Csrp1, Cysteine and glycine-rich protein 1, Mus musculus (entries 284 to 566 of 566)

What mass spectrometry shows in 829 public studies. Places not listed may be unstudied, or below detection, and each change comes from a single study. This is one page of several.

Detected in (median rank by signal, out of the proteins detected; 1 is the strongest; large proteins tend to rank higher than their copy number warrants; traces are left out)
* cardiomyocytes — #1700 of 3900 (2 studies, 740 to 2600)
* liver — #1900 of 5100 (61 studies, middle half 1500 to 2400)
* microglia — #2100 of 6000 (9 studies, middle half 680 to 2600)
* 4-cell embryo — #1200 of 2000 (3 studies, 630 to 1400)
* cortical neurons — #2200 of 6000 (5 studies, 1100 to 3500)
* activated B cells — #2400 of 7800 (2 studies, 2000 to 2800)
* retinal progenitor cells — #1900 of 4700 (1 study)
* heart infarct border zone — #1500 of 2900 (1 study)
* intestinal epithelial cells — #2400 of 7300 (1 study)
* preosteoclasts — #2100 of 5600 (1 study)
* bone marrow inflammatory monocytes — #2300 of 6700 (1 study)
* mIMCD-3 cells — #2000 of 5100 (2 studies, 520 to 3600)
* induced regulatory T cells — #1800 of 3800 (1 study)
* somites — #2500 of 7500 (1 study)
* fetal liver HSPCs — #1800 of 3800 (1 study)
* spinal cord neural stem cells — #2200 of 5400 (1 study)
* RIL-175 cells — #1300 of 1900 (1 study)
* anterior presomitic mesoderm — #2600 of 7500 (1 study)
* spermatocytes — #2600 of 7000 (1 study)
* CGR8 cells — #2400 of 6000 (1 study)
* ML-1 cells — #2600 of 7000 (1 study)
* Th17 cells — #2100 of 4600 (2 studies, 1400 to 2800)
* kidney medullary cells — #2000 of 4200 (1 study)
* neural progenitor cells — #2200 of 4600 (2 studies, 490 to 3900)
* intestinal organoids — #2200 of 4600 (1 study)
* bone marrow-derived dendritic cells (Mus musculus with Murine coronavirus) — #1800 of 2600 (1 study)
* 3T3-L1 adipocytes — #1900 of 3000 (1 study)
* peritoneal macrophages — #2900 of 6800 (1 study)
* spinal cord stem cell cultures — #2500 of 4900 (1 study)
* tendon — #2000 of 3000 (2 studies, 1400 to 2500)
* MH22a cells — #2900 of 6300 (1 study)
* neural stem cells — #2300 of 4000 (3 studies, 760 to 2500)
* BMA3.1A7 cells — #2800 of 5500 (1 study)
* embryonic cerebral cortex — #3000 of 6200 (2 studies, 1800 to 4300)
* neural retina — #3200 of 6200 (2 studies, 1500 to 4800)
* primary neurons — #2900 of 5000 (2 studies, 540 to 5300)
* small intestine epithelium — #2700 of 4200 (2 studies, 2200 to 3300)
* round spermatids — #3400 of 6100 (2 studies, 2500 to 4300)
* neocortex — #3600 of 5100 (1 study)
* hepatocytes — #5200 of 7700 (2 studies, 5100 to 5300)

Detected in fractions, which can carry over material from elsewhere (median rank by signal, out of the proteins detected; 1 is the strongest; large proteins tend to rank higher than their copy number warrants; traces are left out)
* brain microvessels, microvascular fragments — #7 of 9100 (1 study)
* lung, nuclear extract — #77 of 7400 (1 study)
* RAW264.7 cells, phagosomes — #87 of 2800 (1 study)
* C2C12 cells, cytoplasm — #200 of 6900 (1 study)
* lung, soluble fraction — #120 of 1900 (1 study)
* fibroblasts, culture medium — #140 of 1900 (2 studies, 67 to 200)
* bone marrow-derived macrophages, phagosomes — #180 of 2100 (1 study)
* kidney, nuclear extract — #340 of 7200 (1 study)
* hippocampus, soluble fraction — #150 of 1500 (1 study)
* blood plasma, extracellular vesicles — #160 of 1500 (1 study)
* brain and spinal cord, myelin — #280 of 4400 (1 study)
* prostate dorsolateral lobe, extracellular matrix — #150 of 1200 (1 study)
* iKras PDAC cells, OOPS organic phase — #230 of 2600 (1 study)
* brain, myelin — #130 of 840 (4 studies, 80 to 380)
* urinary bladder, integral membranes — #220 of 1800 (1 study)
* astrocytes, culture medium — #310 of 3400 (1 study)
* cerebellum, synaptic membranes — #320 of 3000 (1 study)
* lung, insoluble fraction — #260 of 2000 (1 study)
* T-cell blasts, T-cell immunological synaptosomes — #350 of 3300 (1 study)
* brain, synaptosomes — #260 of 1800 (1 study)
* hippocampus, synaptic membranes — #330 of 2900 (1 study)
* cerebral cortex, synaptosomes — #500 of 6400 (2 studies, 480 to 520)
* blood serum, VLDL — #200 of 960 (1 study)
* striatum, synaptosomes — #600 of 7800 (1 study)
* 9091 pancreatic cancer cells, culture medium — #380 of 2700 (1 study)
* hippocampus, cytosol — #640 of 7800 (1 study)
* embryonic stem cells, nuclear extract — #400 of 2700 (1 study)
* bone marrow, membranes — #700 of 8500 (1 study)
* hippocampus, synaptosomes — #540 of 4900 (4 studies, 270 to 870)
* spleen, integral membranes — #370 of 2200 (1 study)
* striatum, synaptic membranes — #430 of 2700 (2 studies, 390 to 460)
* TKE2 cells, extracellular vesicles — #290 of 1200 (1 study)
* epiblast stem cells, chromatin — #530 of 4000 (1 study)
* B16-F10 cells, protein aggregates — #310 of 1400 (1 study)
* pancreatic cancer cells, culture medium — #460 of 2800 (1 study)
* brain, mitochondria — #430 of 2400 (3 studies, 360 to 710)
* heart, mitochondria — #400 of 2000 (1 study)
* brain, synaptoneurosomes — #610 of 4300 (1 study)
* iKras PDAC cells, RNA-bound proteins (OOPS interface) — #450 of 2200 (1 study)
* inferior colliculus, synaptosome-enriched P2 fraction — #680 of 4700 (1 study)
* synaptosomes — #550 of 3000 (1 study)
* lung, integral membranes — #480 of 2200 (1 study)
* GT1-7 cells, mitochondria — #620 of 3400 (1 study)
* cerebral cortex, cytosol — #970 of 8200 (1 study)
* prefrontal cortex, synaptic membranes — #600 of 3100 (1 study)
* cortical cultures, culture medium (Mus musculus with Human alphaherpesvirus 1) — #580 of 2600 (1 study)
* 8661 pancreatic cancer cells, culture medium — #590 of 2600 (1 study)
* cancer-associated fibroblasts, culture medium — #680 of 3400 (1 study)
* liver, extracellular matrix — #650 of 2800 (1 study)
* tail tendon, soluble fraction — #640 of 2600 (1 study)
* lung, extracellular vesicles — #650 of 2600 (1 study)
* dermal microvascular endothelial cells, extracellular vesicles — #730 of 3300 (1 study)
* spinal cord, insoluble fraction — #790 of 3800 (1 study)
* brain endothelial cells, extracellular vesicles — #900 of 4900 (1 study)
* brain, membranes — #790 of 3700 (4 studies, 330 to 1200)
* brain endothelial cells, culture medium — #590 of 2000 (1 study)
* embryonic stem cells, nucleus — #940 of 4900 (2 studies, 450 to 1400)
* cortical cultures, culture medium — #680 of 2500 (1 study)
* stem cells, chromatin — #980 of 4600 (1 study)
* brain, extracellular vesicles — #800 of 2900 (2 studies, 500 to 1100)
* bone marrow, cytoplasm — #1300 of 7300 (1 study)
* heart left ventricle, soluble fraction — #1100 of 5500 (1 study)
* mesothelial cells, membranes — #1200 of 6000 (1 study)
* frontal cortex, synaptosomes — #870 of 3000 (1 study)
* embryonic stem cells, chromatin — #1400 of 7900 (1 study)
* T-cell blasts, exosomes — #900 of 3100 (1 study)
* bone marrow neutrophils, neutrophil extracellular traps (Mus musculus with SFTS virus) — #1100 of 4200 (1 study)
* bone marrow neutrophils, neutrophil extracellular traps — #1100 of 4600 (1 study)
* cerebral cortex, synaptoneurosomes — #1200 of 5500 (2 studies, 440 to 2000)
* E0771 LM2 cells, plasma membrane — #990 of 3300 (1 study)
* C2C12 cells, nucleus — #1300 of 5800 (1 study)
* MH-S cells, extracellular vesicles — #1100 of 4300 (1 study)
* heart, membranes — #1200 of 4900 (1 study)
* early differentiated embryonic stem cells, chromatin — #1200 of 4200 (1 study)
* liver, nuclear extract — #1700 of 6500 (1 study)
* gonadal white adipocytes, culture medium — #1800 of 6900 (1 study)

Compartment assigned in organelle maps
* actin-binding proteins (UniProt gives nucleus) — cortical neurons

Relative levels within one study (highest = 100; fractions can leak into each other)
* blastocyst 100, germinal vesicle oocytes 61, metaphase II oocytes 56, morula 53, down to 8-cell embryo 30
* mesangial cells 100, glomerular endothelial cells 17, podocytes 12
* spleen 100, lung 44, cerebellum 38, telencephalon 33, down to heart 18
* brain 100, kidney 67, liver 12
* thymus 100, lung 19, spleen 13, kidney 1
* brain 100, kidney 75, liver 35
* large intestine 100, stomach 92, lung 29, small intestine 22, down to liver 3
* sciatic nerve 100, dorsal spinal cord 63, paw skin 41, dorsal root ganglion 29
* fractions of neural stem cells: cytosol 100, whole 49, nucleus 10
* fractions of 4T1 cells: blebbisomes 100, large extracellular vesicles 76, small extracellular vesicles 63, 2800 g pellet 42, down to motile vesicles 32

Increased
* secreted proteins in concentrated culture supernatant of mouse 9091 pancreatic cancer cells; trametinib plus nintedanib (3 days) vs untreated: 2.5× (n=3)
* secreted proteins in concentrated culture supernatant of mouse 9091 pancreatic cancer cells; trametinib plus nintedanib (7 days) vs untreated: 3.1× (n=3)
* primary B cells from mouse lymph nodes, activated in culture; rapamycin vs no rapamycin, both with anti-IgM + anti-CD40 + IL-4: 1.7× (n=3)
* blastocysts from C57BL/6J female x PWK/PhJ male mice, cultured in vitro from 8-cell embryos vs full-grown oocytes of C57BL/6J female mice; blastocyst vs full-grown oocyte: 5× (n=2)
* membrane fraction of bone marrow cells from INR leukemic mice co-cultured with bone marrow endothelial cells; Compound 27 Elovl1 inhibitor (7 days) vs vehicle: 1.8× (n=3)
* brain of C57BL/6J mice; 4 weeks vs 1 week of age: 6× (n=9)
* brown adipose tissue of adult male C57BL/6J mice; diet-induced obesity (high-fat diet) vs normal chow control: 1.5× (n=6)
* C2C12 mouse myoblast cells; Zbed6 knockout vs wild type: 1.5×
* naive CD4 T cells sorted from lymph nodes of mice; Cct8 knockout vs wild type, resting: 2.5× (n=3)
* CD8 T cells sorted from lymph nodes of P14 TCR-transgenic mice after in vitro peptide stimulation; PD184352 (2 uM) vs no inhibitor, both GP33-stimulated for 24 h: 1.8× (n=3)
* EpCAM+ colonic epithelial cells sorted from distal colon of C57BL/6 mice; C. rodentium-attached vs non-attached cells, wild-type infection at 6 dpi: 2.5× (n=3)
* EpCAM+ colonic epithelial cells sorted from distal colon of C57BL/6 mice; C. rodentium-attached vs non-attached cells, CRM12 infection at 6 dpi: 2.6× (n=3)
* mouse embryonic fibroblasts; CLPP siRNA vs non-targeting control siRNA: 1.5× (n=4)
* mouse E14Tg2a embryonic stem cells; serum/LIF steady state vs 2iL ground state: 1.6× (n=3)
* chromatin purified by SPACE from 46C mouse embryonic stem cells; 2i + LIF medium vs serum + LIF medium: 1.6× (n=2)
* 46C mouse embryonic stem cells; 2i + LIF medium vs serum + LIF medium: 1.5× (n=2)
* mouse EPP2 pancreatic cancer cells with doxycycline-induced Cas9; Ctu1 knockout vs control, both with 50 nM rapamycin: 1.5× (n=5)
* mouse EPP2 pancreatic cancer cells with doxycycline-induced Cas9; Elp3 knockout vs control, both with 50 nM rapamycin: 1.5× (n=5)
* mouse EPP2 pancreatic cancer cells with doxycycline-induced Cas9; 50 nM rapamycin (40 h) vs DMSO in Ctu1 knockout cells: 1.7× (n=5)
* forepaws of mice; RDEB vs wild type, 3-4 weeks old: 2.1× (n=3)
* immortalized mouse macrophages with CRISPR MARCKS knockout; LPS (6 h) vs untreated, in MARCKS knockout cells: quantified only in KO LPS 6 h (n=3)
* inguinal white adipose tissue of adult male C57BL/6J mice; high-fat diet-induced obesity vs chow-fed control: 2.5× (n=5)
* kidney of adult mice; unilateral ureteral obstruction vs sham operation: 13× (n=5)
* kidney of mice with hepatocyte-specific Uox deletion and control mice; liver-specific Uox knockout vs control: 1.5× (n=6)
* Slc33a1 knockout KPK mouse lung cancer cells; Slc33a1 knockout with empty vector vs Slc33a1 cDNA add-back: 1.6× (n=3)
* whole lenses of postnatal day 30 C57BL/6J mice vs whole lenses of postnatal day 1 C57BL/6J mice; postnatal day 30 vs postnatal day 1, wild type: 2.7× (n=3)
* liver of male C57BL/6 mice; CCl4 vs olive oil control: 2.2× (n=3)
* livers of adult female mice after 24 h fasting; hepatocyte Tsc1 knockout vs wild type: 1.5× (n=4)
* livers of adult female mice after 24 h fasting; hepatocyte Tsc1 knockout with RagA GTP vs wild type: 2.2× (n=4)
* liver of mice; advanced NASH (fibrotic) vs normal: 2.6× (n=8)
* cytoplasmic fraction of livers from 3-month-old C57BL/6 mice; hepatocyte-specific Atg7 knockout vs control: 3.3×
* cytoplasmic fraction of livers from 3-month-old C57BL/6 mice; hepatocyte Atg7 knockout with p62 S351A vs control: 4.5×
* liver of adult male mice; fast food-mimicking diet vs low-fat diet, both at 22 °C for 24 weeks: 2.1× (n=6)
* mouse lung tumor-derived cells expressing Eml4-Alk variant 3; lorlatinib vs DMSO: 12× (n=4)
* macrophages differentiated in culture from mouse Hoxb8 progenitors with M-CSF; poly(I:C) (10 µg/ml, 24 h) vs untrained: 1.6× (n=4)
* mouse MH22a hepatoma cells; tirapazamine-resistant subline (kept in 5 µM tirapazamine) vs parental line: 1.6× (n=3)
* mouse oocytes and preimplantation embryos; morula vs 8-cell embryo: 1.8× (n=3)
* mouse prostate cancer MPC3 cells; RNF185 shRNA knockdown vs empty pLKO vector control: 1.6× (n=3)
* mouse NIH/3T3 fibroblasts; cycloheximide vs control: 1.7× (n=4)
* pancreatic islets of female mice; beta-cell Vps41 knockout vs floxed control: 2.2× (n=3)
* paw skin (dermis and epidermis) of C57BL/6J mice; 14-week-old vs 4-week-old females: 1.7× (n=4)
* right ventricle of mice; Pkp2 conditional knockout vs control: 1.5× (n=5)
* sorted male germ cells from mouse testis; round spermatids vs late diplotene spermatocytes: 1.7× (n=3)
* sciatic nerve of C57BL/6J mice; 14-week-old vs 4-week-old females: 1.7× (n=3)
* spleen of C57BL/6J mice; 4 weeks vs 1 week of age: 1.7× (n=10)
* subcutaneous white adipose tissue of adult male C57BL/6 mice; high-fat diet vs control diet: 1.6× (n=6)
* subcutaneous white adipose tissue of adult male C57BL/6 mice; high-fat diet in low responders vs control diet: 1.8× (n=5)
* testis of six-week-old male C57 mice; NHWD870 (4 mg/kg, 3 weeks) vs untreated: 1.5× (n=3)

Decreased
* mouse oocytes and preimplantation embryos; 8-cell embryo vs 4-cell embryo: 1.7× (n=3)
* aorta arch of adult male Ldlr-/- mice; high-fat diet vs normal chow diet: 1.8× (n=5)
* aorta segments of adult male Apoe-/- mice; angiotensin II infusion vs saline: 2.7× (n=48)
* aorta segments of adult male Ldlr-/- mice; angiotensin II infusion vs saline: 2.1× (n=48)
* aorta of Ldlr-deficient mice; high-fat diet vs regular chow diet, 6 months: 3.1× (n=4)
* aortic arch of 10-week-old mice (formalin-fixed, paraffin-embedded); LmnaG609G/G609G progeria (Mmp13+/+) vs wild type: 1.6× (n=5)
* primary B cells from mouse lymph nodes, activated in culture; LPS + IL-4 stimulation vs naive: 2.1× (n=3)
* primary B cells from mouse lymph nodes; activated vs naive: 1.9× (n=3)
* CD19+ B cells sorted from lymph nodes of adult C57BL/6 mice; LPS and IL-4 (24 h) vs naive: 1.7× (n=3)
* splenic CD23+ B cells from mice, purified and stimulated in vitro; TLR9 ligand added vs none, in wild-type B cells stimulated with anti-IgM and anti-CD40: 1.6× (n=4)
* splenic CD23+ B cells from mice, purified and stimulated in vitro; TLR9 ligand added vs none, in Rock1 knockout B cells stimulated with anti-IgM and anti-CD40: 1.5× (n=4)
* single pre-implantation mouse embryos; FOXO inhibitor vs none, both under mTOR inhibitor for 5 days: 1.9× (n=4)
* single pre-implantation mouse embryos; FOXO inhibitor vs none, both with L-carnitine under mTOR inhibitor for 5 days: 1.8× (n=5)
* sorted CD45-intermediate B220-intermediate IgM-negative pro- and pre-B cell precursors from bone marrow of mice; leukemia with heterozygous mutant IL7R vs control pro/pre-B cells: 1.6× (n=3)
* sorted CD45-intermediate B220-intermediate IgM-negative pro- and pre-B cell precursors from bone marrow of mice; leukemia with homozygous mutant IL7R vs control pro/pre-B cells: 1.8× (n=3)
* bronchoalveolar lavage fluid of mice; LPS (48 h) vs unchallenged, mannose receptor knockout mice: 2.4×
* conditioned serum-free medium of differentiated C2C12 myotubes; AICAR (0.5 mM, 6 h) vs untreated: 2.2× (n=5)
* carotid artery and aortic vessel segments of ApoE-/- C57BL/6J mice on a high-fat diet after tandem stenosis surgery; unstable plaque vs healthy plaque-free artery: 3.6× (n=8)
* primary CD4+ T cells from mice transduced with an empty vector; CD3/CD28 activation for 24 h vs non-stimulated, empty vector: 1.8× (n=4)
* primary CD4+ T cells from mice transduced with an empty vector; CD3/CD28 activation for 48 h vs non-stimulated, empty vector: 2.2× (n=4)
* cochleae of male BALB/c mice vs cochleae of adult male BALB/c mice; neonatal vs normal-hearing adult: 9.2× (n=3)
* decellularized extracellular matrix of colon from mice; DSS colitis day 10 vs healthy: 2.4× (n=5)
* decellularized extracellular matrix of colon from mice; DSS colitis day 38 vs healthy: 3× (n=5)
* mouse embryonic fibroblasts and early iPSC colonies during reprogramming with Yamanaka factors; CYLD-deficient vs wild-type, day 4 of reprogramming: 4× (n=3)
* mouse embryonic fibroblasts and early iPSC colonies during reprogramming with Yamanaka factors; day 3 vs day 0 of reprogramming, wild-type: 2.8× (n=3)
* mouse embryonic fibroblasts and early iPSC colonies during reprogramming with Yamanaka factors; day 3 vs day 0 of reprogramming, CYLD-deficient: 1.6× (n=3)
* immortalized mouse embryonic fibroblasts; Lonp1 siRNA knockdown (48 h) vs non-targeting siRNA: 1.5× (n=3)
* conditioned Opti-MEM medium (secretome) of doxycycline-induced Cas9 mouse embryonic fibroblasts; Dmxl1 and Dmxl2 double knockout vs control sgRNA: 3.9× (n=5)
* mouse embryonic stem cells (E14TG2a) differentiated towards epiblast-like cells; 48 h of epiblast-like cell induction vs untreated: 2.3× (n=4)
* mouse embryonic stem cells (E14TG2a) differentiated towards epiblast-like cells; 72 h of epiblast-like cell induction vs untreated: 1.9× (n=4)
* mouse E14Tg2a embryonic stem cells; epiblast-like stem cells (72 h) vs 2iL ground state: 2.2× (n=3)
* mouse E14Tg2a embryonic stem cells; 2iL to serum/LIF for 3 days vs 2iL: 2.7× (n=3)
* mouse E14Tg2a embryonic stem cells; CHIR99021 only (PD0325901 withdrawn) for 3 days vs 2iL: 2.4× (n=3)
* epiblast-like cells differentiated for 48 h from mouse J1 embryonic stem cells vs naive mouse J1 embryonic stem cells cultured in 2i/LIF; epiblast-like cells (48 h differentiation) vs naive embryonic stem cells, both wild type: 1.6× (n=3)
* epididymal visceral white adipose tissue of mice; 4 weeks high-fat diet then 4 weeks chow vs 8 weeks regular chow: 3.4× (n=5)
* mouse embryonic stem cell-derived gastruloids; 48 h vs 0 h: 1.9× (n=3)
* mouse embryonic stem cell-derived gastruloids; 72 h vs 0 h: 1.7× (n=3)
* mouse embryonic stem cell-derived gastruloids; 96 h vs 0 h: 1.7× (n=3)
* mouse embryonic stem cell-derived gastruloids; 120 h vs 0 h: 3.3× (n=3)
* organotypic hippocampal slice cultures from C57BL/6 mouse pups; Sindbis-eGFP vector (72 h) vs PBS injection: 1.6× (n=6)
* organic phase (non-RNA-bound) protein fraction (OOPS) of mouse iKras pancreatic ductal adenocarcinoma cells; Kras G12D induction (doxycycline 24 h) vs uninduced: 1.5× (n=8)
* intestinal epithelial cells isolated from the colon of mice; wild-type Citrobacter rodentium infection vs uninfected: 1.8× (n=2)
* mini-gut organoids grown from mouse Lgr5+ intestinal stem cells in Matrigel; differentiated enterocyte-like state (Wnt inhibition with IWP-2) vs crypt-like state (Wnt stimulation with CHIR99021): 3.4× (n=3)
* mini-gut organoids grown in Matrigel from mouse Lgr5+ intestinal stem cells; differentiated (Wnt inhibition, IWP-2) vs crypt-like (Wnt stimulation, CHIR99021): 3.4× (n=3)
* kidney of C57BL/6J mice; 4 weeks vs 1 week of age: 1.6× (n=10)
* liver of male C57BL/6 mice; NPLC0393 vs no NPLC0393, both with CCl4: 1.8× (n=3)
* liver of C57BL/6J mice; 4 weeks vs 1 week of age: 1.6× (n=10)
* liver of female Lal-/- (lysosomal acid lipase-deficient) mice; lanifibranor (30 mg/kg, 21 days) vs vehicle: 1.7× (n=4)
* mouse embryonic fibroblast (MEF) cells; osmotic stress (sucrose 450 mosm/L, 24 h) vs control medium, both mock transfected: 1.9× (n=5)
* mouse embryonic fibroblast (MEF) cells; osmotic stress (sucrose 450 mosm/L, 24 h) vs control medium, both Bpgm knockdown: 2.3× (n=5)
* oocyte-like cells (mini-oocytes) induced in culture from mouse embryonic stem cells vs fully grown oocytes collected from ovaries of mice; 4F mini-oocytes (day 21) vs in vivo fully grown oocytes: 2.1× (n=3)
* naive CD4+ T cells purified from spleens of mice; 24 h activation with anti-CD3/CD28 vs resting, young mice: 1.7× (n=3)
* neocortex lysate of CD-1 mice; E15.5 vs E14: 1.6× (n=3)
* neural stem cells differentiated in culture from mouse E14 embryonic stem cells; Mettl9 knockout vs wild type: 1.6× (n=3)
* oocytes isolated from mouse ovaries; postnatal day 15 vs day 10: 1.7× (n=6)
* primary hepatocytes isolated from liver of adult male C57BL/6NTac mice and 2D-cultured vs liver of adult male C57BL/6NTac mice; 24 h 2D culture of primary hepatocytes vs whole liver: 4.6× (n=8)
* mouse RAW 264.7 macrophage cells; LPS (24 h) vs untreated: 1.9× (n=3)
* back skin of adult mice; imiquimod with vehicle gel vs vehicle gel only: 1.6× (n=6)
* superior mesenteric artery of 14-week-old mice; smooth muscle-specific LRP1 knockout vs wild type: 2.9× (n=4)

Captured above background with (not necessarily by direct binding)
* streptavidin pull-downs of biotinylated proteins from cortex of adult mice with astrocyte-specific AAV expression; astrocyte TurboID pull-down vs tdTomato control pull-down, both PBS-injected: 3.2× (n=3)
* streptavidin pull-downs of biotinylated proteins from cortex of adult mice with astrocyte-specific AAV expression; astrocyte TurboID pull-down vs tdTomato control pull-down, both LPS-injected: 7.5× (n=3)
* immunoprecipitates from the cytoplasmic fraction of mouse B16 melanoma cells; anti-EZH2 pull-down vs IgG control: quantified only in EZH2 IP (n=3)
* streptavidin pull-downs from cortex of adult mice; Aldh1l1-TurboID astrocyte pull-down vs no-TurboID control pull-down: 5.8× (n=5)
* anti-GR ChIP pull-downs from mouse embryonic fibroblasts; anti-GR pull-down vs IgG pull-down, in wild-type cells: 2.4× (n=3)
* anti-FLAG pull-downs from crosslinked chromatin of mouse embryonic stem cells; wild-type Morc3-3xFLAG rescue pull-down vs untagged control pull-down: quantified only in Morc3 wt rescue (n=3)
* anti-HDAC6 pull-downs from mouse fibroblast cells; HDAC6 pull-down in wild-type vs HDAC6 knockout cells, both treated with cytochalasin D: 4.3× (n=3)
* benzonase-treated chromatin immunoprecipitates from formaldehyde-crosslinked liver of C57BL/6N mice; BMAL1 pull-down vs IgG control, with benzonase: 2.5× (n=4)

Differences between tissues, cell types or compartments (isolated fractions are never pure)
* extracellular vesicles from mouse 4T1 breast cancer cells; MoVes vs small EVs: 1.7× lower (n=3)
* extracellular vesicles from mouse 4T1 breast cancer cells; MoVes vs large EVs: 2.7× lower (n=3)
* Mus musculus; GFP-positive interneurons vs GFP-negative cells, both from sham mice: 2.1× higher (n=6)
* Mus musculus; GFP-positive interneurons vs GFP-negative cells, both sham: 2.7× lower (n=6)
* Mus musculus; cTECs vs mTECs: 1.5× higher (n=3)
* Mus musculus; distal vs proximal colon epithelium: 2× higher (n=4)
* Mus musculus; dorsal spinal cord vs dorsal root ganglia: 2.2× higher (n=6)
* FACS-sorted cells from mouse embryonic stem cell-derived gastruloids; BFP-positive vs reporter-negative cells: 1.8× higher (n=3)
* Mus musculus; villi vs crypts, both pair-fed: 1.9× lower (n=7)
* Mus musculus; kidney vs brain: 1.5× lower (n=2)
* Mus musculus; kidney vs brain: 1.4× lower (n=2)
* Mus musculus nuclear extract; kidney vs liver, ZT4: 7.2× higher (n=3)
* Mus musculus nuclear extract; kidney vs liver, ZT7: 5.9× higher (n=3)
* Mus musculus nuclear extract; kidney vs liver, ZT10: 5× higher (n=3)
* heart tissue of mice; left atrium vs left ventricle: 1.6× lower (n=3)
* Mus musculus; liver vs brain: 8.2× lower (n=2)
* Mus musculus; liver vs brain: 2.9× lower (n=2)
* Mus musculus; lung vs kidney: 19× higher (n=3)
* Mus musculus membranes; lung vs liver: 140× higher (n=3)
* Mus musculus nuclear extract; lung vs liver, ZT7: 28× higher (n=3)
* Mus musculus nuclear extract; lung vs liver, ZT10: 24× higher (n=3)
* Mus musculus; mesangial cells vs endothelial cells: 5.5× higher (n=5)
* mouse neural stem cells; nucleus vs whole cell input: 5.1× lower (n=4)
* mouse neural stem cells; nucleus vs cytosol: 10× lower (n=4)
* Mus musculus; preCFU-E vs preMegE, both wild type: 1.9× lower (n=3)
* Mus musculus; outer nuclear layer vs photoreceptor segments, in control mice: 1.9× higher (n=6)
* Mus musculus; epithelial cell-enriched fraction vs whole jejunum tissue: 19× lower (n=9)
* Mus musculus T-cell blasts; TIS vs parental cell lysate: 12× higher (n=3)
* Mus musculus T-cell blasts; exosomes vs parental cell lysate: 3.6× higher (n=3)
* Mus musculus T-cell blasts; TIS vs parental cell lysate: 13× higher (n=3)
* Mus musculus T-cell blasts; exosomes vs parental cell lysate: 2.5× lower (n=3)
* Mus musculus; thymus vs spleen: 6.9× higher (n=3)

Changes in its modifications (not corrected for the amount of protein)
* K108 lactylation (P97315): cortex of mice; controlled cortical impact vs sham: 1.5× higher (n=5)
* S116 phosphorylation (P97315): cortex of 4-6 week-old mice; TrkC D240A;D242A knock-in vs wild type: 1.4× higher (n=4)
* S192 phosphorylation (P97315): mouse 3T3-L1 adipocytes differentiated in culture; TNF vs untreated, both unstimulated: 1.5× higher (n=4)
* S192 phosphorylation (P97315): mouse Ba/F3 pro-B cells expressing JAK2; JAK2 V617F vs wild-type JAK2, both untreated: 2.3× higher (n=4)
* S192 phosphorylation (P97315): mouse embryonic stem cells (E14TG2a) differentiated towards epiblast-like cells; 24 h of epiblast-like cell induction vs untreated: 4× lower (n=4)
* S192 phosphorylation (P97315): mouse embryonic stem cells (E14TG2a) differentiated towards epiblast-like cells; 72 h of epiblast-like cell induction vs untreated: 5× lower (n=4)
* S192 phosphorylation (P21291): Erk1-knockout, Erk2-null mouse embryonic stem cells expressing analogue-sensitive Erk2 Q103A and inducible cRAF-ErT2; 4OHT induction of cRAF-ErT2 (2 h) vs non-induced, both with DMSO: 1.8× higher (n=3)
* S192 phosphorylation (P21291): Erk1-knockout, Erk2-null mouse embryonic stem cells expressing analogue-sensitive Erk2 Q103A and inducible cRAF-ErT2; 1-NM-PP1 vs DMSO pretreatment, both with 4OHT induction: 1.8× lower (n=3)
* S192 phosphorylation (P97315): quiescent primary lung fibroblasts from mice, grown to confluence in culture; 450 mOsm/l medium vs 350 mOsm/l control, both at 37 °C: 1.4× higher (n=2)